cetp – Cholesteryl ester transfer protein in Danio rerio

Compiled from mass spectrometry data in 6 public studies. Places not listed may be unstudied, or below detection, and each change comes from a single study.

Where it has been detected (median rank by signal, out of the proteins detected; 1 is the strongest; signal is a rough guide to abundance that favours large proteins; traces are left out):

- atrium | rank 1100 of 5300 (1 study)
- heart | rank 590 of 1200 (1 study)
- eye | rank 970 of 2700 (1 study)
- sperm | rank 1600 of 4700 (1 study)
- ventricle | rank 1700 of 5000 (1 study)
- liver | rank 2400 of 5200 (1 study)
- larval trunk | rank 4100 of 6800 (1 study)